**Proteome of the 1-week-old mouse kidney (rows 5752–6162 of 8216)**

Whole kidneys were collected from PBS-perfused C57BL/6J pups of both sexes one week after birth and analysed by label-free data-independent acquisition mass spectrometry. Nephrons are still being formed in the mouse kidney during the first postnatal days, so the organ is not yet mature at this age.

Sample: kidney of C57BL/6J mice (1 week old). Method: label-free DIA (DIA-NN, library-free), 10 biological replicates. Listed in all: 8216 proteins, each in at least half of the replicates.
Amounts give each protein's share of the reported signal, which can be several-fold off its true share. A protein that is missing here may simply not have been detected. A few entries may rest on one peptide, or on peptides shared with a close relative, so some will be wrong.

Ribosome biogenesis protein NSA2 homolog (Nsa2): 8.4 ppm; Cathepsin K (Ctsk): 8.4 ppm; Sodium- and chloride-dependent GABA transporter 2 (Slc6a13): 8.4 ppm; Glucose 1,6-bisphosphate synthase (Pgm2l1): 8.4 ppm; Tyrosyl-DNA phosphodiesterase 1 (Tdp1): 8.4 ppm; VPS10 domain-containing receptor SorCS2 (Sorcs2): 8.4 ppm; TNF receptor-associated factor 6 (Traf6): 8.4 ppm, found in 8 of 10; Rho guanine nucleotide exchange factor 40 (Arhgef40): 8.4 ppm; Ribosomal oxygenase 2 (Riox2): 8.4 ppm; E3 ubiquitin-protein ligase ZFP91 (Zfp91): 8.4 ppm; Kunitz-type protease inhibitor 2 (Spint2): 8.4 ppm; Mucin 5, subtype B, tracheobronchial (Muc5b): 8.4 ppm; Transcription factor AP-2-alpha (Tfap2a): 8.4 ppm; Iron-responsive element-binding protein 2 (Ireb2): 8.4 ppm; Oxidation resistance protein 1 (Oxr1): 8.4 ppm; Deoxyhypusine hydroxylase (Dohh): 8.4 ppm; Zinc transporter ZIP10 (Slc39a10): 8.4 ppm; Retrovirus-related Env polyprotein from Fv-4 locus (Fv4): 8.4 ppm; MISP family member 3 (Misp3): 8.4 ppm; Ribonuclease P protein subunit p40 (Rpp40): 8.4 ppm.
Triple functional domain protein (Trio): 8.4 ppm; RNA guanine-N7 methyltransferase activating subunit (Ramac): 8.4 ppm; H-2 class I histocompatibility antigen, K-B alpha chain (H2-K1): 8.4 ppm; A-kinase anchor protein 10, mitochondrial (Akap10): 8.3 ppm; Receptor activity-modifying protein 2 (Ramp2): 8.3 ppm; Dual specificity calcium/calmodulin-dependent 3',5'-cyclic nucleotide phosphodiesterase 1A (Pde1a): 8.3 ppm; Cytoplasmic polyadenylation element-binding protein 4 (Cpeb4): 8.3 ppm; E3 ubiquitin-protein ligase KCMF1 (Kcmf1): 8.3 ppm; Matrilin-2 (Matn2): 8.3 ppm; Ataxin-3 (Atxn3): 8.3 ppm; Breast cancer metastasis-suppressor 1-like protein (Brms1l): 8.3 ppm; Serine/threonine-protein kinase B-raf (Braf): 8.3 ppm; 5-formyltetrahydrofolate cyclo-ligase (Mthfsl): 8.3 ppm; Epithelial splicing regulatory protein 1 (Esrp1): 8.3 ppm; NK1 transcription factor-related protein 2 (Nkx1-2): 8.3 ppm; Nuclear receptor corepressor 2 (Ncor2): 8.3 ppm; Pyrethroid hydrolase Ces2e (Ces2e): 8.3 ppm; Monocarboxylate transporter 5 (Slc16a4): 8.3 ppm; General transcription factor IIH subunit 5 (Gtf2h5): 8.3 ppm; Ephrin type-A receptor 2 (Epha2): 8.3 ppm, found in 9 of 10.
Zinc finger protein 830 (Znf830): 8.3 ppm; Zinc fingers and homeoboxes protein 3 (Zhx3): 8.3 ppm; Leptin receptor gene-related protein (Leprot): 8.3 ppm; Forkhead box protein C1 (Foxc1): 8.2 ppm; Urokinase-type plasminogen activator (Plau): 8.2 ppm; Divergent protein kinase domain 1B (Dipk1b): 8.2 ppm, found in 9 of 10; Testis development-related protein (Tdrp): 8.2 ppm; Matrix Gla protein (Mgp): 8.2 ppm; Ubiquitin carboxyl-terminal hydrolase MINDY-3 (Mindy3): 8.2 ppm; Kielin/chordin-like protein (Kcp): 8.2 ppm; Desmocollin-2 (Dsc2): 8.2 ppm; Mediator of RNA polymerase II transcription subunit 4 (Med4): 8.2 ppm; WD repeat domain phosphoinositide-interacting protein 4 (Wdr45): 8.2 ppm; Small integral membrane protein 12 (Smim12): 8.2 ppm; Reticulophagy regulator 3 (Retreg3): 8.2 ppm; Keratin, type II cytoskeletal 2 oral (Krt76): 8.2 ppm, found in 6 of 10; Serine/threonine-protein kinase TAO1 (Taok1): 8.2 ppm; Egl nine homolog 1 (Egln1): 8.2 ppm; Transcription factor Sp3 (Sp3): 8.2 ppm; Metalloreductase STEAP3 (Steap3): 8.2 ppm.
Valine--tRNA ligase, mitochondrial (Vars2): 8.2 ppm; Upstream stimulatory factor 2 (Usf2): 8.2 ppm, found in 7 of 10; Trans-Golgi network integral membrane protein 1 (Tgoln1): 8.2 ppm; Vacuolar protein sorting-associated protein 41 homolog (Vps41): 8.2 ppm; Neurofibromin (Nf1): 8.2 ppm; Hepatocyte growth factor receptor (Met): 8.2 ppm; GPI ethanolamine phosphate transferase 2 (Pigg): 8.2 ppm; Calcium-binding and coiled-coil domain-containing protein 1 (Calcoco1): 8.1 ppm; Serine/threonine-protein phosphatase 6 regulatory subunit 2 (Ppp6r2): 8.1 ppm; Histamine N-methyltransferase (Hnmt): 8.1 ppm; Coiled-coil domain-containing protein 134 (Ccdc134): 8.1 ppm; Rhotekin (Rtkn): 8.1 ppm; Rab9 effector protein with kelch motifs (Rabepk): 8.1 ppm; WD repeat-containing protein 74 (Wdr74): 8.1 ppm; GRIP and coiled-coil domain-containing protein 2 (Gcc2): 8.1 ppm; RNA-binding protein 33 (Rbm33): 8.1 ppm; Ephexin-1 (Ngef): 8.1 ppm; Inositol 1,4,5-trisphosphate receptor-interacting protein (Itprip): 8.1 ppm; Thrombospondin-2 (Thbs2): 8.1 ppm; PAN2-PAN3 deadenylation complex catalytic subunit Pan2 (Pan2): 8.1 ppm.
Galactosylgalactosylxylosylprotein 3-beta-glucuronosyltransferase 3 (B3gat3): 8.1 ppm; Histone RNA hairpin-binding protein (Slbp): 8.1 ppm; DNA topoisomerase 2-binding protein 1 (Topbp1): 8.1 ppm, found in 8 of 10; Histone-lysine N-methyltransferase SETD1A (Setd1a): 8.1 ppm; 1-acyl-sn-glycerol-3-phosphate acyltransferase delta (Agpat4): 8.1 ppm; U3 small nucleolar ribonucleoprotein protein MPP10 (Mphosph10): 8.1 ppm; Intraflagellar transport protein 70B (Ift70b): 8 ppm; Merlin (Nf2): 8 ppm; Biogenesis of lysosome-related organelles complex 1 subunit 5 (Bloc1s5): 8 ppm; Mediator of RNA polymerase II transcription subunit 18 (Med18): 8 ppm; GRB2-associated-binding protein 1 (Gab1): 8 ppm; Integrin alpha-7 (Itga7): 8 ppm; Intraflagellar transport protein 27 homolog (Ift27): 8 ppm; Uncharacterized protein FAM241A (Fam241a): 8 ppm; Pleckstrin homology domain-containing family A member 1 (Plekha1): 8 ppm; BMP-2-inducible protein kinase (Bmp2k): 8 ppm; DnaJ homolog subfamily C member 17 (Dnajc17): 8 ppm; Beta-1,3-galactosyltransferase 6 (B3galt6): 8 ppm; UDP-glucose glycoprotein glucosyltransferase 2 (Uggt2): 8 ppm; Stefin-2 (Stfa2): 8 ppm.
Ubiquitin-associated domain-containing protein 1 (Ubac1): 8 ppm, found in 9 of 10; DNA-directed RNA polymerases I and III subunit RPAC2 (Polr1d): 8 ppm; Polyisoprenoid diphosphate/phosphate phosphohydrolase PLPP6 (Plpp6): 8 ppm; Eukaryotic translation initiation factor 2 subunit 3, Y-linked (Eif2s3y): 8 ppm, found in 5 of 10; Mitogen-activated protein kinase kinase kinase 4 (Map3k4): 8 ppm; Rab-like protein 2A (Rabl2): 7.9 ppm, found in 8 of 10; Oxysterol-binding protein-related protein 6 (Osbpl6): 7.9 ppm; Trafficking protein particle complex subunit 10 (Trappc10): 7.9 ppm; Ras-related protein Rab-25 (Rab25): 7.9 ppm; Tubulin polyglutamylase TTLL11 (Ttll11): 7.9 ppm; EEF1A lysine methyltransferase 1 (Eef1akmt1): 7.9 ppm; Short transient receptor potential channel 4 (Trpc4): 7.9 ppm; Notchless protein homolog 1 (Nle1): 7.9 ppm; Transcription factor Gibbin (Ahdc1): 7.9 ppm; U3 small nucleolar RNA-associated protein NOL7 (Nol7): 7.9 ppm; Tax1-binding protein 1 homolog (Tax1bp1): 7.9 ppm; WW domain-containing adapter protein with coiled-coil (Wac): 7.9 ppm; Vacuolar protein sorting-associated protein 37C (Vps37c): 7.9 ppm; ER lumen protein-retaining receptor 3 (Kdelr3): 7.9 ppm; CDK-activating kinase assembly factor MAT1 (Mnat1): 7.9 ppm.
Serine/threonine-protein kinase LMTK2 (Lmtk2): 7.9 ppm; Transcription factor 12 (Tcf12): 7.9 ppm; Selenoprotein P (Selenop): 7.9 ppm; ATP-binding cassette sub-family D member 1 (Abcd1): 7.9 ppm; DNA polymerase delta subunit 4 (Pold4): 7.9 ppm; Rap guanine nucleotide exchange factor 3 (Rapgef3): 7.9 ppm; DnaJ homolog subfamily C member 25 (Dnajc25): 7.9 ppm; Nebulin-related-anchoring protein (Nrap): 7.9 ppm, found in 9 of 10; Coiled-coil domain-containing 144B (Ccdc144b): 7.9 ppm, found in 7 of 10; Immunoglobulin kappa variable 3-7 (Igkv3-7): 7.9 ppm; Platelet-activating factor acetylhydrolase (Pla2g7): 7.9 ppm; Acyl-CoA-binding domain-containing protein 6 (Acbd6): 7.9 ppm; Probable ATP-dependent RNA helicase DDX27 (Ddx27): 7.9 ppm; tRNA (guanine-N(7)-)-methyltransferase (Mettl1): 7.8 ppm; POU domain, class 3, transcription factor 3 (Pou3f3/Pou3f4): 7.8 ppm; Nuclear factor of activated T-cells 5 (Nfat5): 7.8 ppm; WW domain-binding protein 4 (Wbp4): 7.8 ppm; Reticulophagy regulator 2 (Retreg2): 7.8 ppm; Interferon-induced helicase C domain-containing protein 1 (Ifih1): 7.8 ppm; Intraflagellar transport protein 122 homolog (Ift122): 7.8 ppm.
BET1-like protein (Bet1l): 7.8 ppm; Scavenger receptor class F member 2 (Scarf2): 7.8 ppm; TNFAIP3-interacting protein 1 (Tnip1): 7.8 ppm; Diamine oxidase [copper-containing] (Aoc1): 7.8 ppm, found in 6 of 10; Nuclear distribution protein nudE homolog 1 (Nde1): 7.8 ppm; Peroxisomal biogenesis factor 3 (Pex3): 7.8 ppm; Protein DENND6A (Dennd6a): 7.8 ppm, found in 9 of 10; Uroplakin-2 (Upk2): 7.8 ppm; TLC domain-containing protein 1 (Tlcd1): 7.8 ppm; Immunoglobulin superfamily member 8 (Igsf8): 7.8 ppm; 1-aminocyclopropane-1-carboxylate synthase-like protein 1 (Accs): 7.8 ppm; TBC1 domain family member 2B (Tbc1d2b): 7.8 ppm; Stimulator of interferon genes protein (Sting1): 7.8 ppm; RNA-binding protein Nova-2 (Nova2): 7.8 ppm; ATP-dependent DNA helicase Q5 (Recql5): 7.8 ppm, found in 6 of 10; Rho guanine nucleotide exchange factor (GEF) 11 (Arhgef11): 7.8 ppm; Mediator of RNA polymerase II transcription subunit 23 (Med23): 7.8 ppm; Protein mono-ADP-ribosyltransferase PARP9 (Parp9): 7.8 ppm; Ubiquitin-conjugating enzyme E2 R1 (Cdc34): 7.8 ppm; Integrator complex assembly factor BRAT1 (Brat1): 7.8 ppm.
Anthrax toxin receptor 2 (Antxr2): 7.7 ppm; Glutathione S-transferase Mu 7 (Gstm7): 7.7 ppm; Mediator of RNA polymerase II transcription subunit 10 (Med10): 7.7 ppm, found in 9 of 10; Ras-responsive element-binding protein 1 (Rreb1): 7.7 ppm; Cyclin-dependent kinase 19 (Cdk19): 7.7 ppm; DNA-directed RNA polymerase III subunit RPC3 (Polr3c): 7.7 ppm; SH3 and PX domain-containing protein 2A (Sh3pxd2a): 7.7 ppm, found in 9 of 10; Chromatin assembly factor 1 subunit A (Chaf1a): 7.7 ppm, found in 9 of 10; Protein kish-B (Tmem167b): 7.7 ppm; Enoyl-CoA delta isomerase 3, peroxisomal (Eci3): 7.7 ppm; Lysine-specific demethylase 2A (Kdm2a): 7.7 ppm; Adhesion G protein-coupled receptor A2 (Adgra2): 7.7 ppm; Metallophosphoesterase MPPED2 (Mpped2): 7.7 ppm; Cyclin-dependent kinase 4 inhibitor C (Cdkn2c): 7.7 ppm; Myc-associated zinc finger protein (Maz): 7.7 ppm; Splicing factor C9orf78 homolog (Q3TQI7): 7.7 ppm; Phospholipid-transporting ATPase IA (Atp8a1): 7.7 ppm; Transcriptional enhancer factor TEF-5 (Tead3): 7.7 ppm; Calpain-7 (Capn7): 7.7 ppm; NF-kappa-B inhibitor-interacting Ras-like protein 2 (Nkiras2): 7.7 ppm.
Neutral amino acid uniporter 4 (Slc36a4): 7.7 ppm, found in 9 of 10; Acyl-CoA 6-desaturase (Fads2): 7.7 ppm; G patch domain-containing protein 11 (Gpatch11): 7.7 ppm, found in 8 of 10; CDP-diacylglycerol--glycerol-3-phosphate 3-phosphatidyltransferase, mitochondrial (Pgs1): 7.7 ppm; Membrane-associated guanylate kinase, WW and PDZ domain-containing protein 2 (Magi2): 7.7 ppm; Protein yippee-like 5 (Ypel5): 7.7 ppm; Transgelin-3 (Tagln3): 7.7 ppm, found in 9 of 10; WW domain-containing oxidoreductase (Wwox): 7.7 ppm; Aryl hydrocarbon receptor nuclear translocator (Arnt): 7.6 ppm; Abscission/NoCut checkpoint regulator (Zfyve19): 7.6 ppm; Cytoplasmic 60S subunit biogenesis factor ZNF622 (Znf622): 7.6 ppm; Protein JTB (Jtb): 7.6 ppm; Mitogen-activated protein kinase kinase kinase 3 (Map3k3): 7.6 ppm; F-box/WD repeat-containing protein 11 (Fbxw11): 7.6 ppm; Transcription cofactor vestigial-like protein 4 (Vgll4): 7.6 ppm; Tyrosine-protein kinase SYK (Syk): 7.6 ppm, found in 8 of 10; Transmembrane reductase CYB561D2 (Cyb561d2): 7.6 ppm; Serine/threonine-protein kinase D3 (Prkd3): 7.6 ppm; FHF complex subunit HOOK-interacting protein 1B (Fhip1b): 7.6 ppm; Shootin-1 (Shtn1): 7.6 ppm.
RAS guanyl-releasing protein 2 (Rasgrp2): 7.6 ppm; Mitochondrial glutathione transporter SLC25A40 (Slc25a40): 7.6 ppm; Palmitoyltransferase ZDHHC20 (Zdhhc20): 7.6 ppm; Laminin subunit gamma-2 (Lamc2): 7.6 ppm; Short coiled-coil protein (Scoc): 7.6 ppm; Interferon-induced protein with tetratricopeptide repeats 3 (Ifit3): 7.6 ppm, found in 8 of 10; Peroxisomal ATPase PEX6 (Pex6): 7.6 ppm; Charged multivesicular body protein 7 (Chmp7): 7.6 ppm; Transmembrane protein 150A (Tmem150a): 7.6 ppm; 7SK snRNA methylphosphate capping enzyme (Mepce): 7.5 ppm; von Hippel-Lindau disease tumor suppressor (Vhl): 7.5 ppm; Membrane-associated guanylate kinase, WW and PDZ domain-containing protein 1 (Magi1): 7.5 ppm; Soluble calcium-activated nucleotidase 1 (Cant1): 7.5 ppm; Integrin alpha-2 (Itga2): 7.5 ppm; Large ribosomal subunit protein bL33m (Mrpl33): 7.5 ppm; Metal transporter CNNM2 (Cnnm2): 7.5 ppm; Serine/threonine-protein phosphatase 2A 56 kDa regulatory subunit beta isoform (Ppp2r5b): 7.5 ppm; FYVE, RhoGEF and PH domain-containing protein 4 (Fgd4): 7.5 ppm; UV radiation resistance-associated protein (Uvrag): 7.5 ppm; Histone-lysine N-methyltransferase SETD7 (Setd7): 7.5 ppm.
Membrane-bound glycerophospholipid O-acyltransferase 2 (Mboat2): 7.5 ppm; AP-3 complex subunit mu-2 (Ap3m2): 7.5 ppm; Leukocyte receptor cluster member 1 homolog (Leng1): 7.5 ppm; Coilin (Coil): 7.5 ppm; Phospholipase ABHD3 (Abhd3): 7.5 ppm; FGFR1 oncogene partner 2 homolog (Fgfr1op2): 7.5 ppm; Zinc finger CCCH-type antiviral protein 1 (Zc3hav1): 7.5 ppm; Bromodomain PHD finger transcription factor (Bptf): 7.5 ppm; Cytochrome c oxidase assembly protein COX11, mitochondrial (Cox11): 7.5 ppm; E3 SUMO-protein ligase NSE2 (Nsmce2): 7.5 ppm; Protein CMSS1 (Cmss1): 7.5 ppm; Zinc finger protein 593 (Znf593): 7.5 ppm; Lysophosphatidylcholine acyltransferase 1 (Lpcat1): 7.5 ppm; Parathyroid hormone/parathyroid hormone-related peptide receptor (Pth1r): 7.5 ppm; Multivesicular body subunit 12A (Mvb12a): 7.5 ppm; SPARC-like protein 1 (Sparcl1): 7.5 ppm; Mitogen-activated protein kinase-binding protein 1 (Mapkbp1): 7.5 ppm, found in 9 of 10; Protein HGH1 homolog (Hgh1): 7.5 ppm; Proteinase-activated receptor 3 (F2rl2): 7.5 ppm; Chitotriosidase-1 (Chit1): 7.4 ppm, found in 9 of 10.
Zinc finger protein 740 (Znf740): 7.4 ppm, found in 9 of 10; General transcription factor IIH subunit 4 (Gtf2h4): 7.4 ppm; Interferon-stimulated 20 kDa exonuclease-like 2 (Isg20l2): 7.4 ppm; Rho guanine nucleotide exchange factor 10 (Arhgef10): 7.4 ppm; SPATS2-like protein (Spats2l): 7.4 ppm; Cadherin-3 (Cdh3): 7.4 ppm; Mediator of RNA polymerase II transcription subunit 12 (Med12): 7.4 ppm; S-adenosyl-L-methionine-dependent tRNA 4-demethylwyosine synthase TYW1 (Tyw1): 7.4 ppm; Nucleolar protein 9 (Nop9): 7.4 ppm; Probable RNA/DNA demethylase ALKBH6 (Alkbh6): 7.4 ppm, found in 7 of 10; Smoothelin-like protein 1 (Smtnl1): 7.4 ppm, found in 6 of 10; Complement C1s-1 subcomponent (C1s1): 7.4 ppm; Piezo-type mechanosensitive ion channel component 1 (Piezo1): 7.4 ppm; Disintegrin and metalloproteinase domain-containing protein 9 (Adam9): 7.4 ppm; Nucleolar protein 14 (Nop14): 7.4 ppm; Vacuolar protein sorting-associated protein 72 homolog (Vps72): 7.4 ppm, found in 5 of 10; Inactive tyrosine-protein kinase PEAK1 (Peak1): 7.4 ppm; Chromosome-associated kinesin KIF4 (Kif4): 7.4 ppm; Zinc finger and BTB domain-containing protein 20 (Zbtb20): 7.4 ppm; Amyloid-beta A4 precursor protein-binding family A member 3 (Apba3): 7.4 ppm, found in 8 of 10.
GTP cyclohydrolase 1 feedback regulatory protein (Gchfr): 7.4 ppm; Arylsulfatase K (Arsk): 7.4 ppm; Cx9C motif-containing protein 4 (Cmc4): 7.3 ppm; Lactotransferrin (Ltf): 7.3 ppm; Golgi membrane protein 1 (Golm1): 7.3 ppm; Condensin complex subunit 2 (Ncaph): 7.3 ppm; Metabotropic glycine receptor (Gpr158): 7.3 ppm; Armadillo repeat-containing X-linked protein 3 (Armcx3): 7.3 ppm; DNA-directed RNA polymerase III subunit RPC10 (Polr3k): 7.3 ppm, found in 7 of 10; RalBP1-associated Eps domain-containing protein 2 (Reps2): 7.3 ppm; Torsin-3A (Tor3a): 7.3 ppm; Auxilin (Dnajc6): 7.3 ppm; Vesicular acetylcholine transporter (Slc18a3): 7.3 ppm, found in 5 of 10; 3-keto-steroid reductase/17-beta-hydroxysteroid dehydrogenase 7 (Hsd17b7): 7.3 ppm; Fas apoptotic inhibitory molecule 1 (Faim): 7.3 ppm; Poly(rC)-binding protein 4 (Pcbp4): 7.3 ppm, found in 9 of 10; B-cell receptor CD22 (Cd22): 7.3 ppm, found in 8 of 10; Serine/threonine-protein kinase TAO2 (Taok2): 7.3 ppm; Ataxin-1-like (Atxn1l): 7.3 ppm; ArfGAP with dual PH domains 1 (Adap1): 7.3 ppm.
Anterior gradient protein 2 homolog (Agr2): 7.3 ppm, found in 5 of 10; G kinase-anchoring protein 1 (Gkap1): 7.3 ppm; Cytochrome c, testis-specific (Cyct): 7.3 ppm; Coagulation factor X (F10): 7.3 ppm; Spectrin beta chain, erythrocytic (Sptb): 7.3 ppm, found in 9 of 10; TATA-box-binding protein-associated factor 4 (Taf4): 7.3 ppm; MORC family CW-type zinc finger protein 3 (Morc3): 7.3 ppm; Transcription elongation factor, mitochondrial (Tefm): 7.3 ppm; 3222402P14Rik protein (Ppp2r3a): 7.3 ppm; Ankyrin repeat and IBR domain-containing protein 1 (Ankib1): 7.3 ppm; High mobility group protein HMGI-C (Hmga2): 7.2 ppm; Probable E3 ubiquitin-protein ligase DTX3 (Dtx3): 7.2 ppm; Focadhesin (Focad): 7.2 ppm; ATPase MORC2A (Morc2a): 7.2 ppm; NAD-dependent protein deacetylase sirtuin-3 (Sirt3): 7.2 ppm; Phospholysine phosphohistidine inorganic pyrophosphate phosphatase (Lhpp): 7.2 ppm; Cytochrome P450 2A5 (Cyp2a5): 7.2 ppm, found in 6 of 10; Arf-GAP with Rho-GAP domain, ANK repeat and PH domain-containing protein 3 (Arap3): 7.2 ppm; Autophagy-related protein 16-1 (Atg16l1): 7.2 ppm; Protein phosphatase 1 regulatory subunit 12B (Ppp1r12b): 7.2 ppm.
Vesicle-trafficking protein SEC22a (Sec22a): 7.2 ppm; Glycine dehydrogenase (decarboxylating), mitochondrial (Gldc): 7.2 ppm; Transcription factor MafG (Mafg): 7.2 ppm, found in 9 of 10; Latent-transforming growth factor beta-binding protein 1 (Ltbp1): 7.2 ppm; Glucocorticoid modulatory element-binding protein 1 (Gmeb1): 7.2 ppm; CUE domain-containing protein 2 (Cuedc2): 7.2 ppm; L-aminoadipate-semialdehyde dehydrogenase-phosphopantetheinyl transferase (Aasdhppt): 7.2 ppm; Mesoderm induction early response protein 1 (Mier1): 7.2 ppm; Rho guanine nucleotide exchange factor 5 (Arhgef5): 7.2 ppm; RISC-loading complex subunit TARBP2 (Tarbp2): 7.2 ppm; RUS family member 1 (Rusf1): 7.2 ppm; Condensin-2 complex subunit H2 (Ncaph2): 7.2 ppm; Frizzled-2 (Fzd2): 7.1 ppm; Complement C5 (C5): 7.1 ppm, found in 8 of 10; RalA-binding protein 1 (Ralbp1): 7.1 ppm; NF-kappa-B-activating protein (Nkap): 7.1 ppm; Refilin-B (Rflnb): 7.1 ppm; C2 domain-containing protein 5 (C2cd5): 7.1 ppm; Mitogen-activated protein kinase 8 (Mapk8): 7.1 ppm; Amyloid-beta A4 precursor protein-binding family A member 1 (Apba1): 7.1 ppm, found in 9 of 10.
Plexin-B1 (Plxnb1): 7.1 ppm; ATP-dependent translocase ABCB1 (Abcb1a): 7.1 ppm, found in 6 of 10; DNA helicase B (Helb): 7.1 ppm; Sigma intracellular receptor 2 (Tmem97): 7.1 ppm; Lysine-specific demethylase 4A (Kdm4a): 7.1 ppm; SUZ RNA-binding domain-containing (Szrd1): 7.1 ppm, found in 9 of 10; Beta-galactosidase-1-like protein 2 (Glb1l2): 7.1 ppm; RRP15-like protein (Rrp15): 7.1 ppm; Syntaxin-17 (Stx17): 7.1 ppm; MRG/MORF4L-binding protein (Mrgbp): 7.1 ppm, found in 8 of 10; Phospholipid transfer protein C2CD2L (C2cd2l): 7.1 ppm; Nuclear envelope pore membrane protein POM 121 (Pom121): 7.1 ppm; Olfactomedin-like protein 3 (Olfml3): 7.1 ppm; FYVE, RhoGEF and PH domain-containing protein 5 (Fgd5): 7 ppm; Striated muscle-specific serine/threonine-protein kinase (Speg): 7 ppm; Atrial natriuretic peptide receptor 3 (Npr3): 7 ppm; Protein YIPF6 (Yipf6): 7 ppm, found in 7 of 10; GPI-specific phospholipase A2-like PGAP3 (Pgap3): 7 ppm; HMW kininogen-II (Kng2): 7 ppm; Phosphatidylinositol 4-kinase beta (Pi4kb): 7 ppm.
Zinc finger MYM-type protein 2 (Zmym2): 7 ppm; ATP-dependent RNA helicase DDX54 (Ddx54): 7 ppm; NAD kinase (Nadk): 7 ppm; CYFIP-related Rac1 interactor A (Cyria): 7 ppm; Sentrin-specific protease 1 (Senp1): 7 ppm; Protein O-mannosyl-transferase TMEM260 (Tmem260): 7 ppm; Probable tRNA(His) guanylyltransferase (Thg1l): 7 ppm; Integrin beta-6 (Itgb6): 7 ppm; Activating transcription factor 7-interacting protein 1 (Atf7ip): 7 ppm; Cell death regulator Aven (Aven): 7 ppm; Nicotinamide/nicotinic acid mononucleotide adenylyltransferase 1 (Nmnat1): 7 ppm; Alpha-galactosidase A (Gla): 7 ppm; Eukaryotic translation initiation factor 4E-binding protein 2 (Eif4ebp2): 7 ppm; Centrin-3 (Cetn3): 7 ppm, found in 9 of 10; 3'-5' RNA helicase YTHDC2 (Ythdc2): 7 ppm; SWI/SNF-related matrix-associated actin-dependent regulator of chromatin subfamily D member 3 (Smarcd3): 7 ppm; A kinase (PRKA) anchor protein 11 (Akap11): 7 ppm, found in 9 of 10; LHFPL tetraspan subfamily member 6 protein (Lhfpl6): 7 ppm; Matrix metalloproteinase-14 (Mmp14): 7 ppm; Protein mono-ADP-ribosyltransferase PARP4 (Parp4): 7 ppm.
Pendrin (Slc26a4): 7 ppm; B-cell lymphoma/leukemia 10 (Bcl10): 6.9 ppm; Putative RNA-binding protein 15B (Rbm15b): 6.9 ppm; Proteasome maturation protein (Pomp): 6.9 ppm; Ubiquitin carboxyl-terminal hydrolase 32 (Usp32): 6.9 ppm; Thiosulfate sulfurtransferase/rhodanese-like domain-containing protein 3 (Tstd3): 6.9 ppm; SAGA-associated factor 29 (Sgf29): 6.9 ppm; Diacylglycerol kinase zeta (Dgkz): 6.9 ppm; WAS/WASL-interacting protein family member 2 (Wipf2): 6.9 ppm; [Pyruvate dehydrogenase (acetyl-transferring)] kinase isozyme 4, mitochondrial (Pdk4): 6.9 ppm; Acidic fibroblast growth factor intracellular-binding protein (Fibp): 6.9 ppm; DDB1- and CUL4-associated factor 13 (Dcaf13): 6.9 ppm; Serine/threonine-protein kinase MRCK gamma (Cdc42bpg): 6.9 ppm; Sodium- and chloride-dependent creatine transporter 1 (Slc6a8): 6.9 ppm; Transcriptional enhancer factor TEF-1 (Tead1): 6.9 ppm; Alpha-L-iduronidase (Idua): 6.9 ppm; PHD finger protein 10 (Phf10): 6.9 ppm; Store-operated calcium entry-associated regulatory factor (Saraf): 6.9 ppm; Tubulin--tyrosine ligase (Ttl): 6.9 ppm, found in 9 of 10; Metal transporter CNNM4 (Cnnm4): 6.9 ppm.
Citron Rho-interacting kinase (Cit): 6.9 ppm, found in 9 of 10; WD repeat, SAM and U-box domain-containing protein 1 (Wdsub1): 6.9 ppm; Filamin A-interacting protein 1-like (Filip1l): 6.9 ppm; Dysbindin (Dtnbp1): 6.9 ppm; Phospholipase B-like 1 (Plbd1): 6.9 ppm; Muscleblind-like protein 3 (Mbnl3): 6.9 ppm, found in 9 of 10; Splicing factor Cactin (Cactin): 6.9 ppm; Centrosomal protein 43 (Cep43): 6.9 ppm; Proton-coupled zinc antiporter SLC30A5 (Slc30a5): 6.9 ppm; F-box only protein 6 (Fbxo6): 6.9 ppm; Solute carrier family 2, facilitated glucose transporter member 9 (Slc2a9): 6.8 ppm; Molybdopterin synthase catalytic subunit (Mocs2): 6.8 ppm; Threonylcarbamoyladenosine tRNA methylthiotransferase (Cdkal1): 6.8 ppm; Steroid hormone receptor ERR1 (Esrra): 6.8 ppm; Stonin-2 (Ston2): 6.8 ppm; Tripartite motif-containing protein 16 (Trim16): 6.8 ppm; Sulfhydryl oxidase 2 (Qsox2): 6.8 ppm; TBC1 domain family member 4 (Tbc1d4): 6.8 ppm; Alpha/beta hydrolase domain-containing protein 17C (Abhd17c): 6.8 ppm; Neuropilin-2 (Nrp2): 6.8 ppm.
Bis(monoacylglycero)phosphate synthase CLN5 (Cln5): 6.8 ppm; Vitamin K-dependent protein S (Pros1): 6.8 ppm, found in 9 of 10; Copine-2 (Cpne2): 6.8 ppm; Centromere protein W (Cenpw): 6.8 ppm, found in 7 of 10; Serine/threonine-protein kinase greatwall (Mastl): 6.8 ppm, found in 8 of 10; Polyadenylate-binding protein-interacting protein 2 (Paip2): 6.8 ppm, found in 9 of 10; Integral membrane protein GPR180 (Gpr180): 6.8 ppm; Plasma kallikrein (Klkb1): 6.8 ppm; Tuberin (Tsc2): 6.8 ppm; AN1-type zinc finger protein 2B (Zfand2b): 6.8 ppm; Nuclear receptor-binding protein 2 (Nrbp2): 6.8 ppm.